Danio rerio Creatine kinase S-type, mitochondrial (ckmt2b)

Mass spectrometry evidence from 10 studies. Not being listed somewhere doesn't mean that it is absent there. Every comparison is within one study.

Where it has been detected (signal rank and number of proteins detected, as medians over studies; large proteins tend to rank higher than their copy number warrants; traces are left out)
* heart	#43 of 1200 (1 study)
* ventricle	#92 of 5000 (1 study)
* heart ventricle	#34 of 440 (1 study)
* atrium	#150 of 5300 (1 study)
* larval trunk	#180 of 5700 (1 study)
* eye	#120 of 1700 (2 studies, 100 to 130)
* heart atrium	#120 of 830 (1 study)
* larva	#870 of 6000 (1 study)
* embryo	#690 of 1500 (1 study)

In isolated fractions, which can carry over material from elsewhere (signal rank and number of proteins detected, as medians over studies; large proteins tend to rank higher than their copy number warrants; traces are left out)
* retina photoreceptors, outer segments	#30 of 1000 (1 study)
* skeletal muscle, mitochondria	#47 of 1100 (1 study)
* heart ventricle, half-decellularized extracellular matrix	#36 of 370 (1 study)
* heart ventricle, decellularized extracellular matrix	#37 of 360 (1 study)

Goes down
* bbs1 knockout vs wild type, in whole eyes of adult zebrafish: 1.7x (n=4)